**Homo sapiens Adaptin ear-binding coat-associated protein 1 (NECAP1) (entries 1 to 225 of 451)**

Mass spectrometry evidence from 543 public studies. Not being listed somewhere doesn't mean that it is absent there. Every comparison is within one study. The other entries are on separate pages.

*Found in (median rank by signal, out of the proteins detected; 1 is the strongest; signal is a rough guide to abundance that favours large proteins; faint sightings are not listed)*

* meninges | no. 160 of 2400 (1 study)
* motor cortex | no. 390 of 3000 (1 study)
* germinal vesicle oocytes | no. 800 of 6000 (1 study)
* neurons | no. 820 of 5800 (1 study)
* 2-cell embryo | no. 840 of 6100 (1 study)
* substantia nigra | no. 750 of 4800 (3 studies, 600 to 800)
* dentate gyrus | no. 800 of 4900 (1 study)
* hippocampus | no. 890 of 4100 (4 studies, 490 to 1500)
* iPSC-derived midbrain dopaminergic neurons | no. 1100 of 6800 (2 studies, 1100 to 1200)
* cerebral cortex | no. 1000 of 5500 (5 studies, 260 to 1900)
* hippocampal graft (Homo sapiens with Mus musculus) | no. 1200 of 7600 (1 study)
* frontal cortex | no. 870 of 3700 (5 studies, 560 to 1300)
* premotor cortex | no. 880 of 3700 (1 study)
* Purkinje cells | no. 920 of 3400 (1 study)
* aortic smooth muscle cells | no. 1200 of 5300 (1 study)
* prefrontal cortex | no. 650 of 1600 (3 studies, 630 to 820)
* temporal cortex | no. 1100 of 4800 (2 studies, 820 to 1400)
* induced neurons | no. 1300 of 5900 (5 studies, 360 to 2500)
* H1299 cells | no. 1500 of 7300 (3 studies, 1300 to 2400)
* entorhinal cortex | no. 1200 of 4800 (1 study)
* iPSC-derived neurons | no. 1400 of 6900 (5 studies, 600 to 2400)
* temporal lobe | no. 1100 of 3800 (1 study)
* brain | no. 1300 of 4700 (5 studies, 230 to 1600)
* double-positive cells | no. 1400 of 5800 (1 study)
* tonsil | no. 870 of 2200 (1 study)
* middle temporal gyrus | no. 1100 of 3200 (1 study)
* synovial fibroblasts | no. 880 of 2200 (1 study)
* medulloblastoma tumor | no. 1800 of 8300 (1 study)
* brain organoids (Homo sapiens with Oropouche virus) | no. 1400 of 5200 (1 study)
* blastocyst | no. 1500 of 5800 (1 study)
* CA1 region of hippocampus | no. 1400 of 5300 (1 study)
* brainstem | no. 1300 of 4000 (1 study)
* sensorimotor cortex | no. 1100 of 3200 (1 study)
* amygdala | no. 830 of 1700 (1 study)
* perirhinal cortex | no. 1400 of 4900 (1 study)
* iPSC-derived midbrain progenitor cells | no. 1700 of 6700 (1 study)
* LPS141 cells | no. 1700 of 6600 (1 study)
* exocrine pancreas | no. 1600 of 5800 (2 studies, 1300 to 1900)
* pancreatic islets | no. 1400 of 4700 (3 studies, 1300 to 3100)
* 22Rv1 cells | no. 1600 of 6000 (5 studies, 1500 to 2400)
* dorsolateral prefrontal cortex | no. 1100 of 2800 (1 study)
* cerebellum | no. 1300 of 3700 (5 studies, 760 to 2200)
* LGG275 astrocytoma cells | no. 1600 of 5300 (1 study)
* midbrain organoids | no. 1500 of 4400 (2 studies, 1100 to 1900)
* Ewing sarcoma cells | no. 1900 of 7300 (1 study)
* cholangiocytes | no. 2000 of 7500 (1 study)
* melanoma cells | no. 2000 of 7400 (1 study)
* prostate cancer cells | no. 2300 of 9600 (1 study)
* intestinal organoid monolayers (Homo sapiens with microbial community) | no. 1900 of 6300 (1 study)
* SK-BR-3 cells | no. 1800 of 5700 (2 studies)
* iPSC-derived dopaminergic neurons | no. 2200 of 8800 (1 study)
* MDA-MB-231-LM2 cells | no. 1800 of 5600 (1 study)
* cerebral organoids | no. 2000 of 6500 (6 studies, 1600 to 3200)
* TT cells | no. 2300 of 8100 (1 study)
* occipital cortex | no. 1600 of 3800 (1 study)
* olfactory bulb | no. 1400 of 3000 (2 studies, 1300 to 1600)
* CaOV3 cells | no. 1900 of 5000 (1 study)
* LNCaP cells | no. 2100 of 6000 (7 studies, 1200 to 2700)
* monocytes | no. 1500 of 3000 (1 study)
* BE(2)-C cells | no. 2300 of 7400 (1 study)
* Panc-1 cells | no. 2400 of 7800 (3 studies, 920 to 4200)
* white matter | no. 2000 of 5200 (2 studies, 1900 to 2000)
* pheochromocytoma cells | no. 1600 of 3600 (1 study)
* Merkel cell carcinoma xenograft tumor (Homo sapiens with Mus musculus) | no. 2800 of 11000 (1 study)
* pancreatic β-like cell spheroids | no. 1300 of 2400 (1 study)
* pancreatic neuroendocrine neoplasm | no. 2300 of 7000 (1 study)
* endometrium | no. 1700 of 4000 (1 study)
* NB1 cells | no. 2500 of 8300 (2 studies, 2500 to 2600)
* glioblastoma tumor | no. 1600 of 3100 (1 study)
* NCI-H2030 cells | no. 2300 of 6200 (1 study)
* thyroid | no. 1400 of 2200 (1 study)
* medulloblastoma | no. 2600 of 7700 (2 studies, 1700 to 3400)
* A2780 cells | no. 2500 of 7300 (3 studies, 2200 to 2700)
* cortical organoids | no. 2100 of 4900 (3 studies, 1600 to 2500)
* cortical plate | no. 1500 of 2600 (1 study)
* HEK293A cells | no. 2000 of 4400 (1 study)
* RKO cells | no. 2500 of 6500 (6 studies, 760 to 5100)
* jejunal enterocytes | no. 2400 of 6200 (1 study)
* articular chondrocytes | no. 2600 of 7200 (1 study)
* telencephalic organoids | no. 2400 of 5900 (1 study)
* cortical neurons | no. 1500 of 2200 (1 study)
* JHOC-5 cells | no. 2600 of 6900 (2 studies, 1800 to 3400)
* SK-N-BE(2) cells | no. 2700 of 7600 (1 study)
* H460 cells | no. 2500 of 6500 (1 study)
* SK-MEL-2 cells | no. 2600 of 6600 (1 study)
* U2OS cells | no. 2600 of 6600 (13 studies, middle half 1800 to 2900)
* iPSC-derived cortical neurons | no. 2400 of 5500 (2 studies, 1600 to 3200)
* Flp-In T-REx 293 cells | no. 3000 of 8300 (1 study)
* QBI-293 cells | no. 2700 of 7000 (1 study)
* neutrophils | no. 2300 of 5000 (1 study)
* SEM cells | no. 3000 of 8100 (1 study)
* lymphoma cell lines | no. 3200 of 9100 (1 study)
* AC16 cells | no. 2700 of 6500 (2 studies, 2600 to 2700)
* colorectal tumor | no. 3000 of 8000 (2 studies, 1500 to 4500)
* HEK293 Flp-In cells | no. 3100 of 8400 (1 study)
* HD-MB03 cells | no. 2200 of 4300 (2 studies, 1300 to 3200)
* CHME3 cells | no. 2100 of 3800 (1 study)
* colorectal cancer organoids | no. 2700 of 6200 (1 study)
* trophectoderm-like cells | no. 3200 of 8600 (1 study)
* OPM-2 cells | no. 3100 of 8100 (1 study)
* iPSC-derived astrocytes | no. 2900 of 6900 (3 studies, 2300 to 4600)
* H441 cells | no. 3000 of 7700 (2 studies, 2800 to 3200)
* prostate tumor orthograft (Homo sapiens with Mus musculus) | no. 1800 of 2700 (1 study)
* ES-2 cells | no. 2400 of 4800 (1 study)
* blood neutrophils | no. 2200 of 4100 (5 studies, 2000 to 3000)
* liver endothelial cells | no. 3200 of 8400 (1 study)
* HCT116 cells | no. 2800 of 6500 (18 studies, middle half 2300 to 3200)
* BLM cells | no. 3100 of 7700 (1 study)
* pancreas | no. 2600 of 5400 (4 studies, 150 to 3300)
* stem cell-derived islets | no. 2400 of 4700 (1 study)
* Flp-In 293 cells | no. 3100 of 7700 (1 study)
* SNU-C5 cells (Homo sapiens with Escherichia coli) | no. 3400 of 9100 (1 study)
* COR-L24 cells | no. 3300 of 8500 (1 study)
* hTERT RPE-1 cells | no. 3000 of 7100 (3 studies, 1800 to 4800)
* SNU-387 cells | no. 2800 of 6300 (2 studies, 2200 to 3500)
* DU145 cells | no. 2800 of 6200 (2 studies, 2800 to 2900)
* SUM159PT cells | no. 2900 of 6400 (3 studies, 2300 to 4500)
* cardiac fibroblasts | no. 2300 of 3900 (1 study)
* Caco-2 cells | no. 3000 of 6800 (3 studies, 2900 to 3700)
* dermal microvascular endothelial cells | no. 3000 of 6700 (2 studies, 2000 to 4000)
* blood outgrowth endothelial cells | no. 3300 of 8300 (1 study)
* cardiac endothelial cells | no. 3400 of 8400 (1 study)
* DKFZ-BT40 cells | no. 2800 of 5600 (1 study)
* NT2-D1 cells | no. 2600 of 4800 (1 study)
* differentiated neural progenitor cells | no. 2800 of 5900 (1 study)
* gingival fibroblasts (Homo sapiens with Human alphaherpesvirus 1) | no. 2700 of 5200 (1 study)
* aortic endothelial cells | no. 3400 of 8600 (1 study)
* SNU-C5 cells | no. 3300 of 8000 (1 study)
* pluripotent stem cell-derived neurons | no. 2400 of 4100 (1 study)
* MM.1S cells | no. 3100 of 6900 (4 studies, 1900 to 4600)
* skin fibroblasts | no. 3100 of 6800 (2 studies, 3000 to 3100)
* SW1463 cells | no. 3500 of 8600 (1 study)
* kidney endothelial cells | no. 3500 of 8500 (1 study)
* renal proximal tubular epithelial cells | no. 3000 of 6400 (1 study)
* LNCaP AI cells | no. 3100 of 6700 (1 study)
* A375 cells | no. 3000 of 6200 (9 studies, middle half 2400 to 3500)
* iPSC-derived astrocytes (Homo sapiens with JC polyomavirus) | no. 3300 of 7600 (1 study)
* Ishikawa cells | no. 3100 of 6800 (1 study)
* HEK293 cells | no. 3200 of 7100 (27 studies, middle half 2300 to 3800)
* tumor | no. 3000 of 6200 (1 study)
* HAP1 cells | no. 3200 of 7100 (9 studies, middle half 2900 to 3800)
* colorectal adenoma | no. 2700 of 5200 (2 studies, 2400 to 3100)
* HEK293T cells | no. 3100 of 6400 (25 studies, middle half 2500 to 3400)
* EBC-1 cells | no. 3200 of 7100 (1 study)
* colon goblet cells | no. 3100 of 6800 (1 study)
* MIA PaCa-2 cells | no. 3200 of 6800 (5 studies, 2300 to 4000)
* U-87 MG cells | no. 3400 of 7900 (2 studies, 3000 to 3800)
* BeWo b30 cells | no. 2200 of 3400 (1 study)
* LP-1 cells | no. 3500 of 8100 (1 study)
* Hs 578T cells | no. 2900 of 5500 (1 study)
* head and neck squamous cell carcinoma tumor | no. 3700 of 9200 (1 study)
* MDA-MB-231 cells | no. 2900 of 5700 (13 studies, middle half 2500 to 3900)
* prostate | no. 2600 of 4700 (2 studies, 1500 to 3800)
* MCF10A cells | no. 3300 of 7300 (4 studies, 2600 to 4200)
* imBMEP-A cells | no. 2300 of 3500 (1 study)
* brain endothelial cells | no. 3600 of 8500 (1 study)
* dermal fibroblasts | no. 3000 of 5700 (6 studies, 2000 to 3600)
* neuroepithelial stem cells | no. 2200 of 3200 (1 study)
* KMS-34 cells | no. 2700 of 4700 (1 study)
* colon cancer cells | no. 3100 of 6100 (1 study)
* MelJuSo cells | no. 3200 of 6700 (1 study)
* monocyte-derived macrophages | no. 3000 of 5800 (2 studies, 2100 to 3900)
* BJ-5ta cells | no. 3200 of 6400 (1 study)
* MRC-5 cells | no. 3100 of 5900 (1 study)
* high-grade glioma | no. 2700 of 4600 (1 study)
* renal proximal tubular epithelial cells (Homo sapiens with BK polyomavirus) | no. 3200 of 6400 (1 study)
* KM12SM cells | no. 3300 of 6700 (1 study)
* endothelial colony forming cells | no. 3700 of 8300 (1 study)
* lung tumor | no. 3300 of 6600 (3 studies, 3000 to 3800)
* lung | no. 3800 of 8800 (3 studies, 1100 to 4200)
* glioblastoma cells | no. 3400 of 7200 (3 studies, 1800 to 4900)
* BT-474 cells | no. 3100 of 5800 (4 studies, 2000 to 3600)
* DKFZ-BT66 cells | no. 3100 of 5700 (1 study)
* parietal cortex | no. 2500 of 3700 (1 study)
* neural progenitor cells | no. 3300 of 6700 (2 studies, 2800 to 3800)
* SK-MEL-147 cells | no. 3600 of 8000 (1 study)
* MRC-5 cells (Homo sapiens with Simian adenovirus Y25 with Severe acute respiratory syndrome coronavirus 2) | no. 3100 of 5900 (1 study)
* TIG-3 cells | no. 3300 of 6700 (1 study)
* prostate cancer organoids | no. 3400 of 7100 (1 study)
* cultured cancer cells | no. 3700 of 8300 (1 study)
* lung endothelial cells | no. 3800 of 8500 (1 study)
* HFFF-TERT fibroblasts (Homo sapiens with Human betaherpesvirus 5) | no. 3600 of 7800 (1 study)
* OVCAR-8 cells | no. 3300 of 6300 (2 studies, 2300 to 4200)
* MEL202 R625G-DEG cells | no. 3700 of 7900 (1 study)
* Huh7 xenograft tumor (Homo sapiens with Mus musculus) | no. 2700 of 4400 (1 study)
* T47D cells | no. 3100 of 5600 (1 study)
* SW480 cells | no. 3600 of 7400 (6 studies, 2400 to 5000)
* mammary epithelial and breast cancer cell lines | no. 2700 of 4300 (1 study)
* MCF-7 cells | no. 3300 of 6500 (16 studies, middle half 2700 to 3800)
* brain microvascular endothelial cells | no. 3000 of 5300 (3 studies, 2600 to 3600)
* patient-derived glioblastoma cells | no. 2700 of 4100 (1 study)
* AGS cells | no. 3000 of 5300 (3 studies, 2500 to 3000)
* K029A cells | no. 3400 of 6600 (1 study)
* Huh7 cells | no. 3700 of 7700 (6 studies, 2600 to 5500)
* jejunal enteroids | no. 3400 of 6700 (1 study)
* DLD-1 cells | no. 4000 of 8900 (3 studies, 3900 to 4100)
* iPSC-derived myoblasts | no. 3200 of 5700 (1 study)
* skin organoid epidermis | no. 3600 of 7100 (1 study)
* LX-2 cells | no. 3600 of 7300 (2 studies, 3600 to 3700)
* WM239A cells | no. 3600 of 7200 (1 study)
* HaCaT cells | no. 4000 of 9000 (2 studies, 3800 to 4300)
* A549 cells | no. 3700 of 7300 (13 studies, middle half 3400 to 4300)
* jejunal mucosa | no. 3500 of 6400 (1 study)
* A673 cells | no. 3300 of 5900 (2 studies, 2900 to 3700)
* HUVEC-CS cells | no. 3300 of 5900 (1 study)
* MDA-MB-468 cells | no. 3900 of 8200 (2 studies, 3000 to 4800)
* DAOY cells | no. 3300 of 5900 (2 studies, 2400 to 4200)
* HUVEC | no. 4000 of 8500 (3 studies, 3500 to 4200)
* KM12C cells | no. 3600 of 6800 (1 study)
* breast | no. 3500 of 6600 (2 studies, 3200 to 3800)
* iPSC-derived neuronal cells | no. 3800 of 7600 (1 study)
* liver sinusoidal endothelial cells | no. 3600 of 6800 (1 study)
* mammary xenograft tumor (Homo sapiens with Mus musculus) | no. 3900 of 8100 (1 study)
* GAMG cells | no. 3600 of 7000 (2 studies, 3600 to 3700)
* IMR-90 cells | no. 3800 of 7500 (1 study)
* keratinocytes | no. 3100 of 4900 (1 study)
* liver | no. 3400 of 6000 (4 studies, 2700 to 4000)
* Jurkat cells | no. 4000 of 8400 (3 studies, 4000 to 4600)
* kidney tubulointerstitium | no. 3600 of 6800 (1 study)
* iPSC-derived cardiomyocytes | no. 4100 of 8800 (2 studies, 2800 to 5500)
* A549 cells (Homo sapiens with Simian adenovirus Y25 with Severe acute respiratory syndrome coronavirus 2) | no. 3500 of 6400 (1 study)
* SH-SY5Y cells | no. 3900 of 8000 (10 studies, middle half 3800 to 4600)
* NIH:OVCAR-3 cells | no. 3100 of 4900 (1 study)
* PC-3 cells | no. 3800 of 7200 (4 studies, 3300 to 4200)
* HT-1080 cells | no. 4100 of 8500 (2 studies, 4000 to 4200)